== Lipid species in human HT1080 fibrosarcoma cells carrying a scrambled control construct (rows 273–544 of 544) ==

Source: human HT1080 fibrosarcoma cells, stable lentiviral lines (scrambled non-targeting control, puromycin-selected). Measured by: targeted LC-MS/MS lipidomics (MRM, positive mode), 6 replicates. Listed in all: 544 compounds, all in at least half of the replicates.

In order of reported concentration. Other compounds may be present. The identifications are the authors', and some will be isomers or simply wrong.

PE O-18:0/22:5; LPE P-16:0; HexCer 18:2;O2/24:0; LPC O-18:0; PI 38:6; BMP 18:1_18:2; TG 58:10; SM 43:1;O2; PC 42:4; PC 18:2_20:5; TG 51:0; TG 58:8; PC 17:1_18:2; TG 58:9; PIP 38:4; PA 36:1; PC 14:0_20:4; PC 42:6; LPI 20:4; PC 18:2_18:2; FA 20:2; PC 42:7; DG 16:0_22:5; CE 18:3; PC 42:5; Hex2Cer 18:2;O2/24:1; SM 44:2;O2; Cer 18:2;O2/24:0.
Cer 18:0;O2/16:0; FA 17:1; DG 18:1_18:3; PC O-42:8; PC O-16:0/18:0; PC 16:1_22:6; PE P-20:0/22:6; PE 17:0_22:6; PC 40:8; PE 16:1_18:2; TG 54:2; PE O-18:1/22:6; SM 41:1;O2; BMP 22:6_22:6; LPC 16:1; Hex2Cer 18:2;O2/16:0; SM 43:2;O2; PC 42:8; PE P-18:0/18:2; DG 14:0_18:2; PA 36:3; LPE 20:4; GM3 18:1;O2/22:0; CE 24:0; LPE P-18:0; PE 15-MHDA_20:4; PE P-18:1/18:2; SM 36:2;O2.
SM 18:0;O2/14:0; PC P-18:0/18:2; PE 16:0_20:5; PE P-20:1/20:4; SM 40:3;O2; CE 20:5; DE 16:0; DG 18:1_22:5; CE 20:2; PE P-15:0/20:4; LPE 22:6; SM 18:2;O2/22:0; PE P-20:0/18:1; CE 22:6;O; PC P-18:1/22:6; PE P-15:0/22:6; SM 38:1;O2; LPC O-24:1; LPE 16:0; PC 39:5; PC 20:0_20:4; SM 42:4; LPC O-24:0; PC O-42:6; CE 22:1; SM 18:2;O2/23:0; PC 44:4; PE 20:0_20:4.
SM 44:3;O2; PE 17:0_18:2; SM 37:1;O2; PC P-16:0/18:2; PC P-16:0/20:5; PC P-15:0/20:4; LPC P-16:0; FA 14:0; CE 24:4; PI 20:0_20:4; Cer 18:1;O2/22:0; PC O-42:5; CE 22:4; LPC O-22:0; PC P-18:0/22:6; PC P-35:2; PC P-42:5; Cer 18:0;O2/24:0; TG 54:4; PC 18:0_22:5; CE 22:5; BMP 18:2_22:6; PC 14:0_22:6; PE P-20:1/22:6; PC 42:9; CE 24:5; Cer 18:0;O2/24:1; PC 36:6.
SM 19:1;O2/24:1; TG O-54:2; SM 16:1;O2/19:0; LPE P-20:0; GM1 18:1;O2/16:0; PE P-19:0/20:4; PE O-16:0/20:3; CE 24:6; PC 15-MHDA_22:6; PC P-18:0/22:5; Cer 18:1;O/24:1; BMP 18:1_22:5; LPC 20:1; LPC 14:0; LPC P-18:0; PC P-16:0/18:3; PE P-16:0/18:3; CE 16:2; SM 44:1;O2; SM 18:0;O2/22:0; PC P-17:0/20:4; PC 17:0_22:6; PE O-18:1/18:2; Cer 18:1;O2/14:0; Cer 18:2;O2/22:0; TG 54:5; Cer 18:1;O/24:0; PC O-34:4.
PE O-36:5; PI 39:6; SM 18:2;O2/20:0; TG O-54:3; PE P-18:0/18:3; LPC O-20:0; PC O-44:6; LPC 18:2; PC 15:0_20:4; LPC 20:4; LPC 26:0; HexCer 18:1;O2/18:0; DE 18:1: seen in 5 of 6; SM 18:2;O2/14:0; TG 56:8; BMP 20:4_22:6; LPI 18:2; Cer 18:1;O2/18:0; PC 34:5; PC O-46:7; Cer 16:1;O2/16:0; PE 15-MHDA_22:6; LPE P-18:1; PC O-42:4; LPC 15:0; PA 36:4; DE 20:5: seen in 5 of 6; BMP 16:0_16:1.
FA 18:3: seen in 4 of 6; Hex2Cer 16:1;O2/16:0; PE O-16:0/18:2; Hex3Cer 18:1;O2/20:0; Cer 16:1;O2/24:1; DG 18:1_20:5; SM 18:2;O2/17:0; LPC 22:6; PC 34:2;O; PA 40:6; PC 44:5; HexCer 18:2;O2/22:0; LPC 20:3; SM 40:4;O2; Cer 17:1;O2/24:1; Cer 17:1;O2/16:0; PC 42:10; PC P-20:0/20:4; PE 36:0; Hex2Cer 18:1;O2/20:0; PE P-18:1/18:3; Cer 18:2;O2/26:0; LPC 20:2; PI 37:6; DG 18:2_20:4; BMP 16:1_18:1; LPC 17:1; LPC 22:5.
HexCer 18:1;O2/20:0; Cer 18:1;O2/23:0; PC 15:0_22:6; HexCer 16:1;O2/24:0; Cer 18:0;O2/22:0; LPC P-18:1; Hex2Cer 16:1;O2/24:1; SM 34:1;O2 or SM 33:1;O2; LPC O-22:1; PC O-44:7; Ubiquinone; LPC P-20:0; Cer 18:2;O2/23:0; GM3 18:1;O2/18:0; LPE 18:2; SM 17:1;O2/14:0; PC O-42:7; LPC 24:0; LPC 15-MHDA or LPC 17:0; PC 44:12; LPC 15-MHDA; LPC 22:1; SM 37:2;O2; Cer 18:2;O2/18:0; LPC 19:1; DE 18:2: seen in 3 of 6; BMP 22:5_22:6; Cer 18:0;O/24:0.
Cer 18:1;O/22:0; LPC O-20:1; LPC 20:0; TG O-54:4: seen in 5 of 6; LPC 22:4; Cer 18:2;O2/14:0; PE P-20:0/18:2; TG O-50:3: seen in 5 of 6; PC 38:7; Cer 18:0;O/24:1; PC P-44:5; DG 18:2_22:6; LPC 19:0; LPC 17:0; PC 35:5; SM 34:3;O2; Hex2Cer 18:2;O2/18:0; TG O-52:0; Cer 18:1;O2/26:0; BMP 16:0_18:1; SM 18:2;O2/18:1; Cer 18:1;O/23:0: seen in 5 of 6; BMP 22:5_22:5: seen in 5 of 6; PC 36:4;O: seen in 5 of 6; Cer 18:2;O2/20:0; HexCer 16:1;O2/22:0; PC O-46:8; LPC P-17:0.
LPC O-24:2 or Cer 16:1;O2/22:0 or BMP 16:0_18:0; Cer 16:1;O2/24:0; SHexCer 18:1;O2/16:0;O: seen in 5 of 6; DE 20:4: seen in 4 of 6; SM 41:0;O2; Cer 18:1;O2/20:0; Cer 18:0;O2/20:0: seen in 4 of 6; Hex2Cer 18:1;O2/18:0: seen in 4 of 6; Cer 18:0;O/22:0: seen in 4 of 6; SM 35:2;O2: seen in 4 of 6; GM3 18:1;O2/20:0: seen in 4 of 6; Cer 16:1;O2/23:0: seen in 4 of 6; Cer 20:1;O2/24:1: seen in 4 of 6; Cer 17:1;O2/23:0: seen in 3 of 6; Cer 18:0;O2/18:0: seen in 3 of 6; SHexCer 18:1;O2/24:1: seen in 3 of 6; Cer 19:1;O2/16:0: seen in 3 of 6; SHexCer 18:1;O2/24:0: seen in 3 of 6; LPC 20:5: seen in 3 of 6; Cer 19:1;O2/24:1: seen in 3 of 6.